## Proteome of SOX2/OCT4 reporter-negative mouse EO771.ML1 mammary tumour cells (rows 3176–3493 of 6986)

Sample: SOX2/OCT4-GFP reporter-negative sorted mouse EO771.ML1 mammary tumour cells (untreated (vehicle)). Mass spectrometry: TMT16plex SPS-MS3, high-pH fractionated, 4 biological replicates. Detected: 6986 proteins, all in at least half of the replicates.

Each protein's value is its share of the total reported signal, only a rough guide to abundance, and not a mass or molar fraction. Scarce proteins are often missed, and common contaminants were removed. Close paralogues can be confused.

3176. Cnpy4 (Protein canopy homolog 4) [Q8BQ47] | 85 ppm
3177. Tpmt (Thiopurine S-methyltransferase) [D3Z380] | 84 ppm
3178. Ythdf2 (YTH domain-containing family protein 2) [Q91YT7] | 84 ppm
3179. Rnps1 (RNA/DNA-binding protein) [Q62150] | 84 ppm
3180. Rdh11 (Retinol dehydrogenase 11) [Q9R1R8] | 84 ppm
3181. Aip (AH receptor-interacting protein) [O08915] | 84 ppm
3182. Uck2 (Uridine-cytidine kinase 2) [Q99PM9] | 84 ppm
3183. Eif1ax (Eukaryotic translation initiation factor 1A, X-chromosomal) [Q8BMJ3] | 84 ppm
3184. Rbm5 (RNA-binding protein 5) [Q91YE7] | 84 ppm
3185. Ifitm2 (Interferon-induced transmembrane protein 2) [Q99J93] | 84 ppm
3186. Fez2 (Fasciculation and elongation protein zeta-2) [Q3TN06] | 84 ppm
3187. Ccdc91 (Coiled-coil domain containing 91) [Q0P6I6] | 84 ppm
3188. Hmgb3 (High mobility group box 3) [Q544R9] | 84 ppm
3189. Ube2i (SUMO-conjugating enzyme UBC9) [P63280] | 84 ppm
3190. Cenpc (Centromere protein C) [P49452] | 84 ppm
3191. Dohh (Deoxyhypusine hydroxylase) [Q99LN9] | 84 ppm
3192. Cdc34 (Ubiquitin-conjugating enzyme E2 R1) [Q8CFI2] | 84 ppm
3193. Hjurp (Holliday junction recognition protein) [E9QKG8] | 84 ppm
3194. Tmf1 (TATA element modulatory factor) [B9EKI3] | 84 ppm
3195. Utp11 (Probable U3 small nucleolar RNA-associated protein 11) [Q9CZJ1] | 84 ppm
3196. Csk (Tyrosine-protein kinase CSK) [P41241] | 84 ppm
3197. H1-4 (Histone H1.4) [P43274] | 84 ppm
3198. Hebp1 (Heme-binding protein 1) [A0A140T8J4] | 84 ppm
3199. Pik3c3 (Phosphatidylinositol 3-kinase catalytic subunit type 3) [E9QLS6] | 84 ppm
3200. Rab8a (RAB8A, member RAS oncogene family, isoform CRA_a) [Q0PD50] | 84 ppm
3201. Mthfsd (Methenyltetrahydrofolate synthase domain-containing protein) [D3Z0Q4] | 84 ppm
3202. Ice2 (Little elongation complex subunit 2) [Q3UZ18] | 84 ppm
3203. Tbcb (Tubulin-folding cofactor B) [Q9D1E6] | 84 ppm
3204. Gstz1 (Maleylacetoacetate isomerase) [Q9WVL0] | 84 ppm
3205. Ranbp10 (Ran-binding protein 10) [A0A0R4J0G4] | 83 ppm
3206. Aen (Apoptosis-enhancing nuclease) [Q9CZI9] | 83 ppm
3207. Ccdc124 (Coiled-coil domain-containing protein 124) [Q9D8X2] | 83 ppm
3208. Anapc7 (Anaphase-promoting complex subunit 7) [D3YU58] | 83 ppm
3209. Lypla2 (Acyl-protein thioesterase 2) [Q9WTL7] | 83 ppm
3210. Cbl (E3 ubiquitin-protein ligase CBL) [P22682] | 83 ppm
3211. Txndc12 (Thioredoxin domain-containing protein 12) [Q9CQU0] | 83 ppm
3212. Igfbp4 (Insulin-like growth factor-binding protein 4) [P47879] | 83 ppm
3213. 4922501C03Rik (Centrosomal protein of 162 kDa) [B9EKT8] | 83 ppm
3214. Atp9b (Phospholipid-transporting ATPase) [A0A286YCV0] | 83 ppm
3215. Zfyve26 (Zinc finger FYVE domain-containing protein 26) [Q5DU37] | 83 ppm
3216. Ndufaf7 (Protein arginine methyltransferase NDUFAF7, mitochondrial) [Q9CWG8] | 83 ppm
3217. Fundc2 (FUN14 domain-containing protein 2) [Q9D6K8] | 83 ppm
3218. Spast (Spastin) [Q9QYY8] | 83 ppm
3219. Ppif (Peptidyl-prolyl cis-trans isomerase F, mitochondrial) [Q99KR7] | 83 ppm
3220. Mybl2 (Myb-related protein B) [P48972] | 83 ppm
3221. Aif1l (Allograft inflammatory factor 1-like) [Q9EQX4] | 83 ppm
3222. Pgrmc1 (Cytochrome b5 heme-binding domain-containing protein) [Q3TFP8] | 83 ppm
3223. Psmb1 (Proteasome subunit beta) [Q6RI64] | 83 ppm
3224. Pdcd2 (Programmed cell death 2, isoform CRA_b) [A0A0R4J0N5] | 83 ppm
3225. Alkbh8 (tRNA (carboxymethyluridine(34)-5-O)-methyltransferase ALKBH8) [Q80Y20] | 83 ppm
3226. Tbcc (Tubulin-specific Chaperone C) [A0A0R4J0M1] | 83 ppm
3227. Trim32 (E3 ubiquitin-protein ligase TRIM32) [Q8CH72] | 83 ppm
3228. Ptpra (Receptor-type tyrosine-protein phosphatase alpha) [Q91V35] | 83 ppm
3229. Adam17 (Disintegrin and metalloproteinase domain-containing protein 17) [E9PXU2] | 83 ppm
3230. Rbm7 (RNA-binding protein 7) [Q9CQT2] | 83 ppm
3231. Cetn3 (Uncharacterized protein) [Q9CYN1] | 83 ppm
3232. Arl8a (ADP-ribosylation factor-like protein 8A) [Q8VEH3] | 83 ppm
3233. Slc20a1 (Sodium-dependent phosphate transporter 1) [Q61609] | 83 ppm
3234. Prmt7 (Protein arginine N-methyltransferase 7) [Q922X9] | 83 ppm
3235. Wdr91 (WD repeat-containing protein 91) [Q7TMQ7] | 83 ppm
3236. Mrps11 (Small ribosomal subunit protein uS11m) [Q9DCA2] | 83 ppm
3237. Emc2 (ER membrane protein complex subunit 2) [Q9CRD2] | 83 ppm
3238. Armc10 (Armadillo repeat-containing protein 10) [Q9D0L7] | 82 ppm
3239. Usp3 (Ubiquitin carboxyl-terminal hydrolase) [E9Q8W9] | 82 ppm
3240. Mpp5 (Membrane protein, palmitoylated 5 (MAGUK p55 subfamily member 5)) [B2RRY4] | 82 ppm
3241. Skp2 (S-phase kinase-associated protein 2) [Q9Z0Z3] | 82 ppm
3242. Pkn1 (Serine/threonine-protein kinase N1) [P70268] | 82 ppm
3243. Dctn5 (Dynactin subunit 5) [Q9QZB9] | 82 ppm
3244. Ndufb5 (Uncharacterized protein) [Q8BU20] | 82 ppm
3245. Ube2g1 (Ubiquitin-conjugating enzyme E2 G1) [P62254] | 82 ppm
3246. Prepl (Uncharacterized protein) [Q8BKS6] | 82 ppm
3247. Chka (Uncharacterized protein) [Q3TLJ9] | 82 ppm
3248. Kpna6 (Importin subunit alpha) [Q4FJZ2] | 82 ppm
3249. Rab1b (RAB1B, member RAS oncogene family, isoform CRA_c) [Q0PD66] | 82 ppm
3250. Scly (Selenocysteine lyase) [A0A0R4J069] | 82 ppm
3251. Cdk7 (Cyclin-dependent kinase 7) [Q03147] | 82 ppm
3252. Cdk13 (Cyclin-dependent kinase 13) [Q69ZA1] | 82 ppm
3253. Lsm7 (U6 snRNA-associated Sm-like protein LSm7) [Q9CQQ8] | 82 ppm
3254. Stx8 (Syntaxin-8) [O88983] | 82 ppm
3255. Qser1 (Glutamine and serine-rich protein 1) [A0A338P6K9] | 82 ppm
3256. Gyg (Glycogenin) [K3W4S6] | 82 ppm
3257. Klhl9 (BTB domain-containing protein) [Q8C7P1] | 82 ppm
3258. Mkl2 (Mkl2 protein) [A3KMF2] | 82 ppm
3259. Poglut1 (CAP10 domain-containing protein) [Q8BLG5] | 82 ppm
3260. Nagk (N-acetylglucosamine kinase, isoform CRA_c) [Q3U2G9] | 82 ppm
3261. S100a10 (EF-hand domain-containing protein) [Q3UF30] | 82 ppm
3262. Mrpl10 (Large ribosomal subunit protein uL10m) [Q3TBW2] | 82 ppm
3263. Ccnd1 (Cyclin D1) [Q790L7] | 82 ppm
3264. Grlf1 (Glucocorticoid receptor DNA binding factor 1) [B2RTN5] | 82 ppm
3265. Malt1 (Mucosa-associated lymphoid tissue lymphoma translocation protein 1 homolog) [Q2TBA3] | 82 ppm
3266. Arpc5l (Actin-related protein 2/3 complex subunit 5-like protein) [Q9D898] | 82 ppm
3267. Polr3c (RNA polymerase III subunit C3) [B2RX77] | 82 ppm
3268. Telo2 (Telomere length regulation protein TEL2 homolog) [Q9DC40] | 82 ppm
3269. Rbm34 (RNA-binding protein 34) [Q8C5L7] | 82 ppm
3270. Lims1 (LIM and senescent cell antigen-like-containing domain protein) [E9QP62] | 82 ppm
3271. Wdr76 (WD repeat-containing protein 76) [A6PWY4] | 82 ppm
3272. Klhdc2 (Kelch domain-containing protein 2) [Q4G5Y1] | 81 ppm
3273. Brcc3 (Lys-63-specific deubiquitinase BRCC36) [P46737] | 81 ppm
3274. Alg8 (Alpha-1,3-glucosyltransferase) [Q3URN2] | 81 ppm
3275. Ralgapb (Ral GTPase-activating protein subunit beta) [E9Q0J2] | 81 ppm
3276. Gtf3c5 (General transcription factor 3C polypeptide 5) [Q8R2T8] | 81 ppm
3277. Fosl1 (BZIP domain-containing protein) [Q3UMA0] | 81 ppm
3278. Arf5 (ADP-ribosylation factor 5) [P84084] | 81 ppm
3279. Tcf12 (Transcription factor 12) [Q61286] | 81 ppm
3280. Lgals3bp (Galectin-3-binding protein) [Q07797] | 81 ppm
3281. Mrpl48 (39S ribosomal protein L48, mitochondrial) [A0A140LHT6] | 81 ppm
3282. Dnajc16 (DnaJ homolog subfamily C member 16) [Q80TN4] | 81 ppm
3283. Tmem87a (Transmembrane protein 87A) [Q8BXN9] | 81 ppm
3284. Map7d1 (MAP7 domain-containing protein 1) [A2AJI1] | 81 ppm
3285. Cc2d1a (Coiled-coil and C2 domain-containing protein 1A) [Q8K1A6] | 81 ppm
3286. Tmem43 (Transmembrane protein 43) [Q9DBS1] | 81 ppm
3287. Fech (Ferrochelatase, mitochondrial) [P22315] | 81 ppm
3288. Cavin3 (Caveolae-associated protein 3) [Q91VJ2] | 81 ppm
3289. Imp4 (U3 small nucleolar ribonucleoprotein protein IMP4) [Q8VHZ7] | 81 ppm
3290. Mrpl22 (Large ribosomal subunit protein uL22m) [Q8BU88] | 81 ppm
3291. Helz (Probable helicase with zinc finger domain) [Q6DFV5] | 81 ppm
3292. Stambpl1 (AMSH-like protease) [Q76N33] | 81 ppm
3293. Smap1 (Stromal membrane-associated protein 1) [Q91VZ6] | 81 ppm
3294. Secisbp2 (Selenocysteine insertion sequence-binding protein 2) [Q3U1C4] | 81 ppm
3295. Nfrkb (Nuclear factor related to kappa-B-binding protein) [Q6PIJ4] | 81 ppm
3296. Sirt2 (NAD-dependent protein deacetylase) [Q3UJK6] | 81 ppm
3297. Abraxas2 (BRISC complex subunit Abraxas 2) [Q3TCJ1] | 81 ppm
3298. Mtmr14 (Phosphatidylinositol-3,5-bisphosphate 3-phosphatase MTMR14) [Q8VEL2] | 81 ppm
3299. Rab4a (RAB4A, member RAS oncogene family) [B2RRN5] | 81 ppm
3300. Ndrg3 (Protein NDRG3) [Q9QYF9] | 81 ppm
3301. Man2b1 (Alpha-mannosidase) [Q3TBM1] | 80 ppm
3302. Cers2 (Ceramide synthase 2) [Q924Z4] | 80 ppm
3303. Camkk1 (Calcium/calmodulin-dependent protein kinase kinase 1) [Q8VBY2] | 80 ppm
3304. Cfap36 (Cilia- and flagella-associated protein 36) [Q8C6E0] | 80 ppm
3305. Rap2a (Ras-related protein Rap-2a) [Q80ZJ1] | 80 ppm
3306. Tdg (G/T mismatch-specific thymine DNA glycosylase) [P56581] | 80 ppm
3307. Gcfc2 (Intron Large complex component GCFC2) [Q8BKT3] | 80 ppm
3308. Lpcat3 (Lysophospholipid acyltransferase 5) [Q91V01] | 80 ppm
3309. Tmx1 (Thioredoxin-related transmembrane protein 1) [Q8VBT0] | 80 ppm
3310. Gopc (Golgi-associated PDZ and coiled-coil motif-containing protein) [Q8BH60] | 80 ppm
3311. Itprip (Inositol 1,4,5-trisphosphate receptor-interacting protein) [Q3TNL8] | 80 ppm
3312. Ak3 (GTP:AMP phosphotransferase AK3, mitochondrial) [Q9WTP7] | 80 ppm
3313. Ptpn2 (Tyrosine-protein phosphatase non-receptor type 2) [Q06180] | 80 ppm
3314. Katnal1 (Katanin p60 ATPase-containing subunit A-like 1) [Q8K0T4] | 80 ppm
3315. Cyb5 (Cytochrome b-5, isoform CRA_a) [G5E850] | 80 ppm
3316. Lactb (Lactamase, beta) [B2RWI2] | 80 ppm
3317. Rcl1 (RNA 3'-terminal phosphate cyclase-like protein) [Q9JJT0] | 80 ppm
3318. Smarcb1 (SWI/SNF-related matrix-associated actin-dependent regulator of chromatin subfamily B member 1) [Q9ESU1] | 80 ppm
3319. Tjap1 (Tight junction-associated protein 1) [Q9DCD5] | 80 ppm
3320. Tmem165 (Putative divalent cation/proton antiporter TMEM165) [P52875] | 80 ppm
3321. Lias (Lipoyl synthase, mitochondrial) [Q99M04] | 80 ppm
3322. Nceh1 (Neutral cholesterol ester hydrolase 1) [Q8BLF1] | 80 ppm
3323. Ctdspl2 (CTD small phosphatase-like protein 2) [Q8BG15] | 80 ppm
3324. Dapk3 (Death-associated kinase 3, isoform CRA_a) [Q05A21] | 80 ppm
3325. Wdr6 (tRNA (34-2'-O)-methyltransferase regulator WDR6) [Q99ME2] | 79 ppm
3326. Slc1a4 (Neutral amino acid transporter A) [O35874] | 79 ppm
3327. Spg11 (Spatacsin) [Q3UHA3] | 79 ppm
3328. Rmdn3 (Regulator of microtubule dynamics protein 3) [Q3UJU9] | 79 ppm
3329. Pepd (Xaa-Pro dipeptidase) [Q11136] | 79 ppm
3330. Eloc (Elongin-C) [P83940] | 79 ppm
3331. Rbl1 (Retinoblastoma-like 1 (P107)) [Q6PAR4] | 79 ppm
3332. Madd (MAP kinase-activating death domain protein) [A0A0R4J1F4] | 79 ppm
3333. Mical1 ([F-actin]-monooxygenase MICAL1) [Q8VDP3] | 79 ppm
3334. Nt5dc3 (5'-nucleotidase domain-containing protein 3) [Q3UHB1] | 79 ppm
3335. Plin2 (Perilipin) [Q9CY19] | 79 ppm
3336. Pfdn2 (Prefoldin subunit 2) [O70591] | 79 ppm
3337. Ube2m (NEDD8-conjugating enzyme Ubc12) [P61082] | 79 ppm
3338. Ecd (Protein ecdysoneless homolog) [Q9CS74] | 79 ppm
3339. Galm (Galactose mutarotase) [Q8K157] | 79 ppm
3340. Mrps25 (MFLJ00023 protein) [Q6KAU3] | 79 ppm
3341. Snx17 (Sorting nexin-17) [Q8BVL3] | 79 ppm
3342. Dctn6 (Dynactin subunit 6) [Q9WUB4] | 79 ppm
3343. Suv39h1 (Histone-lysine N-methyltransferase SUV39H1) [O54864] | 79 ppm
3344. Abhd17b (Alpha/beta hydrolase domain-containing protein 17B) [Q7M759] | 79 ppm
3345. 1110059G10Rik (Uncharacterized protein KIAA1143 homolog) [Q8K039] | 79 ppm
3346. Steep1 (STING ER exit protein) [Q8VDP2] | 79 ppm
3347. Slc12a6 (Solute carrier family 12 member 6) [Q924N4] | 79 ppm
3348. Gli3 (GLI-Kruppel family member GLI3) [B7ZNV2] | 79 ppm
3349. Ncoa6 (Nuclear receptor coactivator 6) [Q5XJV5] | 79 ppm
3350. Bcl10 (B-cell leukemia/lymphoma 10) [B7ZWE5] | 78 ppm
3351. Ociad1 (OCIA domain-containing protein 1) [Q9CRD0] | 78 ppm
3352. Ppa2 (Inorganic pyrophosphatase 2, mitochondrial) [Q91VM9] | 78 ppm
3353. Cemip2 (Cell surface hyaluronidase) [Q5FWI3] | 78 ppm
3354. Mgrn1 (E3 ubiquitin-protein ligase MGRN1) [Q9D074] | 78 ppm
3355. Ranbp9 (Ran-binding protein 9) [P69566] | 78 ppm
3356. Trim24 (Transcription intermediary factor 1-alpha) [Q64127] | 78 ppm
3357. Rab35 (RAB35, member RAS oncogene family) [Q3U0T9] | 78 ppm
3358. Vps37a (Vacuolar protein sorting-associated protein 37A) [Q8CHS8] | 78 ppm
3359. Uprt (Uracil phosphoribosyltransferase homolog) [B1AVZ0] | 78 ppm
3360. Mnat1 (CDK-activating kinase assembly factor MAT1) [P51949] | 78 ppm
3361. Osbpl1a (Oxysterol-binding protein-related protein 1) [Q91XL9] | 78 ppm
3362. Smndc1 (Survival of motor neuron-related-splicing factor 30) [Q8BGT7] | 78 ppm
3363. Asrgl1 (Isoaspartyl peptidase/L-asparaginase) [Q8C0M9] | 78 ppm
3364. Setd6 (N-lysine methyltransferase SETD6) [Q9CWY3] | 78 ppm
3365. Lgals8 (Galectin) [Q542M5] | 78 ppm
3366. Acot2 (Acyl-coenzyme A thioesterase 2, mitochondrial) [Q9QYR9] | 78 ppm
3367. Rnaseh2c (Ribonuclease H2 subunit C) [Q9CQ18] | 78 ppm
3368. Supt4a (MCG7669, isoform CRA_a) [G3UVU8] | 78 ppm
3369. Senp7 (Sentrin-specific protease 7) [E9Q1L5] | 78 ppm
3370. Rrp8 (Ribosomal RNA-processing protein 8) [E9PVA2] | 78 ppm
3371. Lrrfip2 (Leucine-rich repeat flightless-interacting protein 2) [A0A1L1SSC0] | 78 ppm
3372. Tcirg1 (V-type proton ATPase subunit a) [Q91W06] | 78 ppm
3373. Uevld (Ubiquitin-conjugating enzyme E2 variant 3) [Q3U1V6] | 78 ppm
3374. Mettl3 (N(6)-adenosine-methyltransferase catalytic subunit METTL3) [Q8C3P7] | 78 ppm
3375. Tsen54 (tRNA-splicing endonuclease subunit Sen54) [Q8C2A2] | 78 ppm
3376. Bcl2l1 (Bcl-2-like protein 1) [Q9QWX2] | 78 ppm
3377. Memo1 (Protein MEMO1) [Q91VH6] | 78 ppm
3378. Znf608 (Zinc finger protein 608) [Q56A10] | 78 ppm
3379. Atrip (ATR-interacting protein) [Q8BMG1] | 78 ppm
3380. Serpinb6b (NK13) [O08804] | 78 ppm
3381. Zyg11b (Protein zyg-11 homolog B) [Q3UFS0] | 78 ppm
3382. Snf8 (Vacuolar-sorting protein SNF8) [Q9CZ28] | 78 ppm
3383. Cpt1a (Uncharacterized protein) [Q3UGT1] | 78 ppm
3384. Pigs (Uncharacterized protein) [Q3V3K6] | 77 ppm
3385. Itgb7 (Integrin beta-7) [P26011] | 77 ppm
3386. H2-M3 (Histocompatibility 2, M region locus 3) [Q31093] | 77 ppm
3387. Keap1 (Kelch-like ECH-associated protein 1) [Q9Z2X8] | 77 ppm
3388. Orc2 (Origin recognition complex, subunit 2-like (S. cerevisiae)) [Q543F8] | 77 ppm
3389. Itpk1 (Inositol-tetrakisphosphate 1-kinase) [Q8BYN3] | 77 ppm
3390. Ntn1 (Netrin-1) [O09118] | 77 ppm
3391. Cox7c (Cytochrome c oxidase subunit 7C, mitochondrial) [P17665] | 77 ppm
3392. Lmbrd2 (G-protein coupled receptor-associated protein LMBRD2) [Q8C561] | 77 ppm
3393. Afg1l (AFG1-like ATPase) [Q3V384] | 77 ppm
3394. Stk3 (Serine/threonine-protein kinase 3) [A0A2I3BQE0] | 77 ppm
3395. Med6 (Mediator of RNA polymerase II transcription subunit 6) [Q921D4] | 77 ppm
3396. Fbxo21 (F-box only protein 21) [Q8VDH1] | 77 ppm
3397. Pgs1 (CDP-diacylglycerol--glycerol-3-phosphate 3-phosphatidyltransferase, mitochondrial) [Q8BHF7] | 77 ppm
3398. Aurkb (Aurora kinase B) [O70126] | 77 ppm
3399. Mrpl16 (Large ribosomal subunit protein uL16m) [Q99N93] | 77 ppm
3400. Mpst (3-mercaptopyruvate sulfurtransferase) [Q99J99] | 77 ppm
3401. Cox7a2 (Cytochrome c oxidase subunit 7A2, mitochondrial) [P48771] | 77 ppm
3402. Mrps2 (Uncharacterized protein) [Q8BQ99] | 77 ppm
3403. Sgpp1 (Sphingosine-1-phosphate phosphatase 1) [Q9JI99] | 77 ppm
3404. Lztfl1 (Leucine zipper transcription factor-like protein 1) [A0A1L1SSX7] | 77 ppm
3405. Rras2 (Ras-related protein R-Ras2) [P62071] | 77 ppm
3406. Esco2 (N-acetyltransferase ESCO2) [Q8CIB9] | 77 ppm
3407. Chmp2b (Charged multivesicular body protein 2b) [A0A338P7L8] | 77 ppm
3408. Wdr55 (WD repeat-containing protein 55) [Q9CX97] | 77 ppm
3409. Cpe (Carboxypeptidase E) [Q00493] | 77 ppm
3410. Gtpbp1 (GTP-binding protein 1) [O08582] | 77 ppm
3411. Shoc2 (Shoc2 protein) [Q8R378] | 77 ppm
3412. Kmt2c (Histone-lysine N-methyltransferase) [F8WI37] | 76 ppm
3413. Tkfc (Triokinase/FMN cyclase) [Q8VC30] | 76 ppm
3414. Trip4 (Activating signal cointegrator 1) [Q9QXN3] | 76 ppm
3415. Scaf1 (Splicing factor, arginine/serine-rich 19) [Q5U4C3] | 76 ppm
3416. Srfbp1 (Serum response factor-binding protein 1) [Q9CZ91] | 76 ppm
3417. Men1 (Menin) [A0A0R4J1I3] | 76 ppm
3418. Cnpy2 (Protein canopy homolog 2) [Q9QXT0] | 76 ppm
3419. Cryzl1 (Quinone oxidoreductase-like protein 1) [Q921W4] | 76 ppm
3420. Wac (WW domain-containing adapter protein with coiled-coil) [Q924H7] | 76 ppm
3421. Pdgfrb (Platelet-derived growth factor receptor beta) [P05622] | 76 ppm
3422. Slc27a4 (Long-chain fatty acid transport protein 4) [Q91VE0] | 76 ppm
3423. Ankrd11 (Ankyrin repeat domain-containing protein 11) [E9Q4F8] | 76 ppm
3424. Git1 (ARF GTPase-activating protein GIT1) [Q68FF6] | 76 ppm
3425. Agap3 (Arf-GAP with GTPase, ANK repeat and PH domain-containing protein 3) [Q8VHH5] | 76 ppm
3426. Mterf3 (Transcription termination factor 3, mitochondrial) [Q8R3J4] | 76 ppm
3427. Ube2c (Ubiquitin-conjugating enzyme E2 C) [Q9D1C1] | 76 ppm
3428. Prkaca (cAMP-dependent protein kinase catalytic subunit alpha) [P05132] | 76 ppm
3429. Sra1 (Steroid receptor RNA activator 1) [Q80VJ2] | 76 ppm
3430. Txnrd2 (Thioredoxin reductase 2, mitochondrial) [J3QMQ8] | 76 ppm
3431. Sipa1l2 (Signal-induced proliferation-associated 1-like protein 2) [Q80TE4] | 76 ppm
3432. Ncln (BOS complex subunit NCLN) [Q8VCM8] | 76 ppm
3433. Micu1 (Calcium uptake protein 1, mitochondrial) [Q8VCX5] | 76 ppm
3434. Rprd1a (Regulation of nuclear pre-mRNA domain-containing protein 1A) [Q8VDS4] | 76 ppm
3435. Zcchc4 (rRNA N(6)-adenosine-methyltransferase ZCCHC4) [Q8BKW4] | 76 ppm
3436. Naxd (ATP-dependent (S)-NAD(P)H-hydrate dehydratase) [Q9CZ42] | 76 ppm
3437. Wdfy1 (WD repeat and FYVE domain-containing protein 1) [E9Q4P1] | 76 ppm
3438. Dennd3 (DENN domain-containing protein 3) [A2RT67] | 76 ppm
3439. Nfix (Nuclear factor 1 X-type) [P70257] | 76 ppm
3440. Ralb (Uncharacterized protein) [Q8CCG5] | 76 ppm
3441. Palm (MKIAA0270 protein) [Q6ZQE7] | 76 ppm
3442. Apbb2 (Amyloid-beta A4 precursor protein-binding family B member 2) [Q3TIZ5] | 76 ppm
3443. Adnp2 (Activity-dependent neuroprotector homeobox protein 2) [Q8CHC8] | 76 ppm
3444. Zfyve1 (Zinc finger FYVE domain-containing protein 1) [Q810J8] | 76 ppm
3445. Fah (Fumarylacetoacetase) [P35505] | 76 ppm
3446. Nenf (Neudesin) [Q9CQ45] | 76 ppm
3447. Lsm2 (U6 snRNA-associated Sm-like protein LSm2) [O35900] | 76 ppm
3448. D2Ertd750e (Small kinetochore-associated protein) [A3KGG8] | 76 ppm
3449. Xlr (MCG115120, isoform CRA_a) [Q544L6] | 75 ppm
3450. Ndufb11 (NADH dehydrogenase [ubiquinone] 1 beta subcomplex subunit 11, mitochondrial) [O09111] | 75 ppm
3451. Xylb (Xylb protein) [Q66JV3] | 75 ppm
3452. Abcb8 (Mitochondrial potassium channel ATP-binding subunit) [Q9CXJ4] | 75 ppm
3453. Apmap (Adipocyte plasma membrane-associated protein) [Q9D7N9] | 75 ppm
3454. Dnajb6 (DnaJ homolog subfamily B member 6) [O54946] | 75 ppm
3455. Lonp2 (Lon protease homolog 2, peroxisomal) [Q9DBN5] | 75 ppm
3456. Ublcp1 (Ubiquitin-like domain-containing CTD phosphatase 1) [Q8BGR9] | 75 ppm
3457. Czib (CXXC motif containing zinc binding protein) [Q8BHG2] | 75 ppm
3458. Wdr4 (tRNA (guanine-N(7)-)-methyltransferase non-catalytic subunit WDR4) [Q9EP82] | 75 ppm
3459. Nsmce2 (E3 SUMO-protein ligase NSE2) [Q91VT1] | 75 ppm
3460. Dtl (Denticleless protein homolog) [Q3TLR7] | 75 ppm
3461. Polr1c (Polr1c protein) [A1L3C2] | 75 ppm
3462. Tgfbr3 (Transforming growth factor beta receptor type 3) [O88393] | 75 ppm
3463. Elovl1 (Elongation of very long chain fatty acids protein) [Q4V9V3] | 75 ppm
3464. Edem3 (alpha-1,2-Mannosidase) [A0A087WQK5] | 75 ppm
3465. Setd1a (Histone-lysine N-methyltransferase SETD1A) [E9PYH6] | 75 ppm
3466. Cox15 (Heme A synthase COX15) [Q8BJ03] | 75 ppm
3467. Env (Envelope polyprotein) [Q811N6] | 75 ppm
3468. Abt1 (Activator of basal transcription 1) [Q9QYL7] | 75 ppm
3469. Dera (Deoxyribose-phosphate aldolase) [Q91YP3] | 75 ppm
3470. Prxl2a (Peroxiredoxin-like 2A) [Q9CYH2] | 75 ppm
3471. Raet1e (Retinoic acid early transcript 1E) [D7F2B6] | 75 ppm
3472. Tada1 (Transcriptional adapter 1) [Q99LM9] | 75 ppm
3473. Rc3h1 (Uncharacterized protein) [Q3UT88] | 75 ppm
3474. Rreb1 (Ras-responsive element-binding protein 1) [Q3UH06] | 75 ppm
3475. Cask (Cask protein) [B7ZP42] | 75 ppm
3476. Gcc1 (GRIP and coiled-coil domain-containing protein 1) [Q9D4H2] | 75 ppm
3477. Gigyf1 (GRB10-interacting GYF protein 1) [Q99MR1] | 75 ppm
3478. Mtbp (Mdm2-binding protein) [Q8BJS8] | 75 ppm
3479. Ndufaf2 (NADH dehydrogenase [ubiquinone] 1 alpha subcomplex assembly factor 2) [Q59J78] | 75 ppm
3480. Nhsl3 (NHS-like protein 3) [A2A7S8] | 75 ppm
3481. Ska1 (SKA complex subunit 1) [Q9CPV1] | 75 ppm
3482. Fnta (Uncharacterized protein) [Q541Z2] | 75 ppm
3483. Nqo2 (Flavodoxin_2 domain-containing protein) [Q9CVF5] | 74 ppm
3484. Tcf25 (Ribosome quality control complex subunit TCF25) [Q8R3L2] | 74 ppm
3485. Itsn1 (Intersectin-1) [E9Q0N0] | 74 ppm
3486. Rnf31 (Putative Ariadne-like ubiquitin ligase PAUL) [Q6WIZ9] | 74 ppm
3487. Cdk9 (Cyclin-dependent kinase 9) [Q99J95] | 74 ppm
3488. Lsm14a (Protein LSM14 homolog A) [Q8K2F8] | 74 ppm
3489. Ndufb10 (NADH dehydrogenase [ubiquinone] 1 beta subcomplex subunit 10) [Q9DCS9] | 74 ppm
3490. Dck (Deoxycytidine kinase) [P43346] | 74 ppm
3491. Dis3l2 (DIS3-like exonuclease 2) [Q8CI75] | 74 ppm
3492. Cep43 (Centrosomal protein 43) [Q66JX5] | 74 ppm
3493. Ccdc25 (Coiled-coil domain-containing protein 25) [Q78PG9] | 74 ppm